Title: ANP32E (Acidic (Leucine-rich) nuclear phosphoprotein 32 family, member E) in Bos taurus [Q0VCH0]

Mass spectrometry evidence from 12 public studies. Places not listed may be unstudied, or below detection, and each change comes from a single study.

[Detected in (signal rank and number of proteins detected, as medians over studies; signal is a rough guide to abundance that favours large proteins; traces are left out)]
• testis	no. 740 of 4400 (1 study)
• peripheral blood lymphocytes	no. 600 of 1900 (1 study)
• 8-12 cell embryo	no. 690 of 1600 (1 study)
• 4-6 cell embryo	no. 700 of 1600 (1 study)
• vitreous humor	no. 700 of 1200 (1 study)
• submandibular gland	no. 1200 of 3100 (1 study)
• blastocyst	no. 1100 of 2200 (2 studies, 980 to 1300)
• embryo	no. 1000 of 1700 (1 study)
• corpus luteum	no. 1100 of 1700 (1 study)
• cumulus cells	no. 1300 of 2100 (1 study)
• myoblasts	no. 1900 of 4800 (1 study)
• anterior pituitary	no. 1800 of 3800 (1 study)
• kidney	no. 2900 of 5200 (1 study)

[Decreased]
• primary bovine myoblast lines derived from skeletal muscle and expanded in culture | conventional differentiation medium vs undifferentiated myoblasts in myoblast medium | 1.4x (n=2)